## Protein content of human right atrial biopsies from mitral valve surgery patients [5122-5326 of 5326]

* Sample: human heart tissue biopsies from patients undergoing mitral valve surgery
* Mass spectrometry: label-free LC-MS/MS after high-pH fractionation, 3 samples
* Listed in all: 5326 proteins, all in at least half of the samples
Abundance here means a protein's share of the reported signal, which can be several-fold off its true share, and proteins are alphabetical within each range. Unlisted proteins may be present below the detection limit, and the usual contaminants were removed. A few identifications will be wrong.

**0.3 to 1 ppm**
Gene	Accession	Name
ABI3	Q9P2A4	ABI gene family member 3
ADGRD1	Q6QNK2	Adhesion G-protein coupled receptor D1
ADGRL4	Q9HBW9	Adhesion G protein-coupled receptor L4
AFAP1	Q8N556	Actin filament-associated protein 1
AMFR	Q9UKV5	E3 ubiquitin-protein ligase AMFR
ANAPC16	Q96DE5	Anaphase-promoting complex subunit 16
ANTXR2	P58335	Anthrax toxin receptor 2
AP5Z1	ENSP00000297562	adaptor-related protein complex 5, zeta 1 subunit
APBB2	Q92870	Amyloid beta precursor protein binding family B member 2
APOL3	O95236	Apolipoprotein L3
ARFRP1	Q13795	ADP-ribosylation factor-related protein 1
ARID1B	Q8NFD5	AT-rich interactive domain-containing protein 1B
ARK2N	Q96B23	Protein ARK2N
ARMC8	Q8IUR7	Armadillo repeat-containing protein 8
ARRB2	P32121	Beta-arrestin-2
ATG12	O94817	Ubiquitin-like protein ATG12
ATP1B2	P14415	Sodium/potassium-transporting ATPase subunit beta-2
ATP7A	Q04656	Copper-transporting ATPase 1
BIRC2/BIRC3	Q13490	Baculoviral IAP repeat-containing protein 2
BRAP	Q7Z569	BRCA1-associated protein
BTN2A1	Q7KYR7	Butyrophilin subfamily 2 member A1
C1orf21	Q9H246	Uncharacterized protein C1orf21
CA5B	Q9Y2D0	Carbonic anhydrase 5B, mitochondrial
CALCRL	Q16602	Calcitonin gene-related peptide type 1 receptor
CASKIN1	Q8WXD9	Caskin-1
CASP10	Q92851	Caspase-10
CCT6B	Q92526	T-complex protein 1 subunit zeta-2
CDK2	P24941	Cyclin-dependent kinase 2
CDK9	P50750	Cyclin-dependent kinase 9
CFAP418	Q96NL8	Cilia- and flagella-associated protein 418
CHUK	O15111	Inhibitor of nuclear factor kappa-B kinase subunit alpha
CLCN4	P51793	H(+)/Cl(-) exchange transporter 4
CPXM2	Q8N436	Inactive carboxypeptidase-like protein X2
CTNNBIP1	Q9NSA3	Beta-catenin-interacting protein 1
DDX54	Q8TDD1	ATP-dependent RNA helicase DDX54
DHCR7	Q9UBM7	7-dehydrocholesterol reductase
DIMT1	Q9UNQ2	Dimethyladenosine transferase
DMGDH	Q9UI17	Dimethylglycine dehydrogenase, mitochondrial
DNAJC1	Q96KC8	DnaJ homolog subfamily C member 1
DNAJC17	Q9NVM6	DnaJ homolog subfamily C member 17
DOCK11	Q5JSL3	Dedicator of cytokinesis protein 11
DOK7	Q18PE1	Protein Dok-7
DVL3	Q92997	Segment polarity protein dishevelled homolog DVL-3
EIF4E2	O60573	Eukaryotic translation initiation factor 4E type 2
EMC9	Q9Y3B6	ER membrane protein complex subunit 9
ENSG00000250232	ENSP00000365536	Uncharacterized protein
ERO1B	Q86YB8	ERO1-like protein beta
EXOSC1	Q9Y3B2	Exosome complex component CSL4
EXTL3	O43909	Exostosin-like 3
FAM118B	Q9BPY3	Protein FAM118B
FAM221A	A4D161	Protein FAM221A
FAM50A	Q14320	Protein FAM50A
FAM83G	A6ND36	Protein FAM83G
FBXL20	Q96IG2	F-box/LRR-repeat protein 20
FBXO7	Q9Y3I1	F-box only protein 7
FGD5	Q6ZNL6	FYVE, RhoGEF and PH domain-containing protein 5
FHIP2B	Q86V87	FHF complex subunit HOOK-interacting protein 2B
FIP1L1	Q6UN15	Pre-mRNA 3'-end-processing factor FIP1
FLRT2	O43155	Leucine-rich repeat transmembrane protein FLRT2
FTSJ3	Q8IY81	pre-rRNA 2'-O-ribose RNA methyltransferase FTSJ3
GALNT1	Q10472	Polypeptide N-acetylgalactosaminyltransferase 1
GDPD1	Q8N9F7	Lysophospholipase D GDPD1
GNG8	Q9UK08	Guanine nucleotide-binding protein G(I)/G(S)/G(O) subunit gamma-8
GP1BA	P07359	Platelet glycoprotein Ib alpha chain
GPAM	Q9HCL2	Glycerol-3-phosphate acyltransferase 1, mitochondrial
GPR107	Q5VW38	Protein GPR107
GSKIP	Q9P0R6	GSK3B-interacting protein
GTF2B	Q00403	Transcription initiation factor IIB
HAGHL	Q6PII5	Hydroxyacylglutathione hydrolase-like protein
IMPA2	O14732	Inositol monophosphatase 2
IP6K1	Q92551	Inositol hexakisphosphate kinase 1
IRS1	P35568	Insulin receptor substrate 1
KCTD21	Q4G0X4	BTB/POZ domain-containing protein KCTD21
KPNA2	P52292	Importin subunit alpha-1
LARP4	Q71RC2	La-related protein 4
LIN7B	Q9HAP6	Protein lin-7 homolog B
LIPA	P38571	Lysosomal acid lipase/cholesteryl ester hydrolase
LIX1L	Q8IVB5	LIX1-like protein
LRCH1	Q9Y2L9	Leucine-rich repeat and calponin homology domain-containing protein 1
LRIG1	Q96JA1	Leucine-rich repeats and immunoglobulin-like domains protein 1
LSG1	Q9H089	Large subunit GTPase 1 homolog
LYSMD1	Q96S90	LysM and putative peptidoglycan-binding domain-containing protein 1
MAEA	Q7L5Y9	E3 ubiquitin-protein transferase MAEA
MALSU1	Q96EH3	Mitochondrial assembly of ribosomal large subunit protein 1
MANBA	ENSP00000226578	mannosidase, beta A, lysosomal
MAP3K7	O43318	Mitogen-activated protein kinase kinase kinase 7
MAPK12	P53778	Mitogen-activated protein kinase 12
MAPK8	P45983	Mitogen-activated protein kinase 8
MARCHF6	O60337	E3 ubiquitin-protein ligase MARCHF6
MIDEAS	Q6PJG2	Mitotic deacetylase-associated SANT domain protein
MIGA2	Q7L4E1	Mitoguardin 2
MROH1	Q8NDA8	Maestro heat-like repeat-containing protein family member 1
MTHFD1L	ENSP00000478253	methylenetetrahydrofolate dehydrogenase (NADP+ dependent) 1-like
NAALADL2	Q58DX5	Inactive N-acetylated-alpha-linked acidic dipeptidase-like protein 2
NANP	Q8TBE9	N-acylneuraminate-9-phosphatase
NAT10	Q9H0A0	RNA cytidine acetyltransferase
NAT14	Q8WUY8	Probable N-acetyltransferase 14
NBN	O60934	Nibrin
NCOR2	Q9Y618	Nuclear receptor corepressor 2
NFYB	P25208	Nuclear transcription factor Y subunit beta
NINJ1	Q92982	Ninjurin-1
NOL9	Q5SY16	Polynucleotide 5'-hydroxyl-kinase NOL9
NOSIP	Q9Y314	Nitric oxide synthase-interacting protein
NSMAF	Q92636	Protein FAN
NUDCD1	Q96RS6	NudC domain-containing protein 1
OSBPL2	Q9H1P3	Oxysterol-binding protein-related protein 2
OTULIN	Q96BN8	Ubiquitin thioesterase otulin
PBX1/PBX3	P40424	Pre-B-cell leukemia transcription factor 1
PCIF1	Q9H4Z3	mRNA (2'-O-methyladenosine-N(6)-)-methyltransferase
PDZD8	Q8NEN9	PDZ domain-containing protein 8
PHC2	Q8IXK0	Polyhomeotic-like protein 2
PHF10	Q8WUB8	PHD finger protein 10
PHF3	Q92576	PHD finger protein 3
PI4KB	ENSP00000357869	phosphatidylinositol 4-kinase, catalytic, beta
PIGN	O95427	GPI ethanolamine phosphate transferase 1
PIKFYVE	Q9Y2I7	1-phosphatidylinositol 3-phosphate 5-kinase
PLAT	P00750	Tissue-type plasminogen activator
PNPLA7	Q6ZV29	Patatin-like phospholipase domain-containing protein 7
POLR2J/POLR2J3	P52435	DNA-directed RNA polymerase II subunit RPB11-a
POM121C	A8CG34	Nuclear envelope pore membrane protein POM 121C
POMGNT2	Q8NAT1	Protein O-linked-mannose beta-1,4-N-acetylglucosaminyltransferase 2
PPP1R9B	Q96SB3	Neurabin-2
PPP2R5C	Q13362	Serine/threonine-protein phosphatase 2A 56 kDa regulatory subunit gamma isoform
PRCC	Q92733	Proline-rich protein PRCC
PRKCB	ENSP00000305355	protein kinase C, beta
PRODH	O43272	Proline dehydrogenase 1, mitochondrial
PRPF38A	Q8NAV1	Pre-mRNA-splicing factor 38A
PRPF40B	ENSP00000448073	PRP40 pre-mRNA processing factor 40 homolog B (S. cerevisiae)
PTPN2	P17706	Tyrosine-protein phosphatase non-receptor type 2
PUM2	Q8TB72	Pumilio homolog 2
PUM3	Q15397	Pumilio homolog 3
PUS7	Q96PZ0	Pseudouridylate synthase 7 homolog
QPCT	Q16769	Glutaminyl-peptide cyclotransferase
QTRT2	Q9H974	Queuine tRNA-ribosyltransferase accessory subunit 2
RAMAC	Q9BTL3	RNA guanine-N7 methyltransferase activating subunit
RAPGEF1	Q13905	Rap guanine nucleotide exchange factor 1
RASL12	Q9NYN1	Ras-like protein family member 12
RAVER1	ENSP00000293677	ribonucleoprotein, PTB-binding 1
RBM42	Q9BTD8	RNA-binding protein 42
RCOR3/RCOR1	Q9P2K3	REST corepressor 3
RER1	O15258	Protein RER1
RICTOR	Q6R327	Rapamycin-insensitive companion of mTOR
RNF25	Q96BH1	E3 ubiquitin-protein ligase RNF25
RNF5	Q99942	E3 ubiquitin-protein ligase RNF5
RPAP1	Q9BWH6	RNA polymerase II-associated protein 1
RPUSD4	Q96CM3	Pseudouridylate synthase RPUSD4, mitochondrial
RSF1	Q96T23	Remodeling and spacing factor 1
RSRC2	Q7L4I2	Arginine/serine-rich coiled-coil protein 2
SAMD4B	Q5PRF9	Protein Smaug homolog 2
SBF2	Q86WG5	Myotubularin-related protein 13
SCARA5	Q6ZMJ2	Scavenger receptor class A member 5
SEC14L2	O76054	SEC14-like protein 2
SIDT2	Q8NBJ9	SID1 transmembrane family member 2
SIPA1L2	Q9P2F8	Signal-induced proliferation-associated 1-like protein 2
SLC25A26	Q70HW3	Mitochondrial S-adenosylmethionine carrier protein
SLC25A51	Q9H1U9	Mitochondrial nicotinamide adenine dinucleotide transporter SLC25A51
SLC39A10	Q9ULF5	Zinc transporter ZIP10
SLC7A6OS	Q96CW6	Probable RNA polymerase II nuclear localization protein SLC7A6OS
SMCO1	Q147U7	Single-pass membrane and coiled-coil domain-containing protein 1
SMDT1	Q9H4I9	Essential MCU regulator, mitochondrial
SNAP91	O60641	Clathrin coat assembly protein AP180
SNX16	P57768	Sorting nexin-16
SPECC1	Q5M775	Cytospin-B
SPRYD3	Q8NCJ5	SPRY domain-containing protein 3
SRGAP2B/SRGAP2C/SRGAP2/…	P0DMP2	SLIT-ROBO Rho GTPase-activating protein 2B
STAMBPL1	Q96FJ0	AMSH-like protease
STAT2	P52630	Signal transducer and activator of transcription 2
SUPT16H	Q9Y5B9	FACT complex subunit SPT16
SUPT4H1	P63272	Transcription elongation factor SPT4
SYDE1	Q6ZW31	Rho GTPase-activating protein SYDE1
TBC1D20	Q96BZ9	TBC1 domain family member 20
TBCK	Q8TEA7	TBC domain-containing protein kinase-like protein
TDRD3	ENSP00000440190	tudor domain containing 3
TNFAIP8	O95379	Tumor necrosis factor alpha-induced protein 8
TRABD	Q9H4I3	TraB domain-containing protein
TRIM56	Q9BRZ2	E3 ubiquitin-protein ligase TRIM56
TRMT5	Q32P41	tRNA (guanine(37)-N(1))-methyltransferase
TSPYL1	Q9H0U9	Testis-specific Y-encoded-like protein 1
TTC39A	Q5SRH9	Tetratricopeptide repeat protein 39A
UBE3B	Q7Z3V4	Ubiquitin-protein ligase E3B
VRK2	Q86Y07	Serine/threonine-protein kinase VRK2
WDR81	Q562E7	WD repeat-containing protein 81
WWC3	Q9ULE0	Protein WWC3
ZBTB47	Q9UFB7	Zinc finger and BTB domain-containing protein 47
ZHX2	Q9Y6X8	Zinc fingers and homeoboxes protein 2

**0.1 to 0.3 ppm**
Gene	Accession	Protein
ASAP3	Q8TDY4	Arf-GAP with SH3 domain, ANK repeat and PH domain-containing protein 3
BCR	P11274	Breakpoint cluster region protein
CFLAR	O15519	CASP8 and FADD-like apoptosis regulator
GIPC3	ENSP00000319254	GIPC PDZ domain containing family, member 3
GPN1	Q9HCN4	GPN-loop GTPase 1
GRB14	Q14449	Growth factor receptor-bound protein 14
GXYLT1	Q4G148	Glucoside xylosyltransferase 1
ITPKB	P27987	Inositol-trisphosphate 3-kinase B
LBH	Q53QV2	Protein LBH
LRRC1	Q9BTT6	Leucine-rich repeat-containing protein 1
MCM4	P33991	DNA replication licensing factor MCM4
MLPH	Q9BV36	Melanophilin
MRFAP1	Q9Y605	MORF4 family-associated protein 1
P3H3	Q8IVL6	Prolyl 3-hydroxylase 3
REEP6	Q96HR9	Receptor expression-enhancing protein 6
RXRA	P19793	Retinoic acid receptor RXR-alpha
STS	ENSP00000217961	steroid sulfatase (microsomal), isozyme S
THBS2	P35442	Thrombospondin-2
UBR5	O95071	E3 ubiquitin-protein ligase UBR5
URGCP	Q8TCY9	Up-regulator of cell proliferation